EXOG, endo/exonuclease (5-3), endonuclease G-like, Equus caballus

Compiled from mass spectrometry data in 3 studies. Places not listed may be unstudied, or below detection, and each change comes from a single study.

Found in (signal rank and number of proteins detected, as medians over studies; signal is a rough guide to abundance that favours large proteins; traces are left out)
* right ventricle; rank 800 of 4600 (1 study)
* left atrium; rank 1000 of 3100 (3 studies, 800 to 2000)
* left ventricle; rank 1200 of 3600 (2 studies, 700 to 1700)
* right atrium; rank 1400 of 3900 (2 studies, 890 to 2000)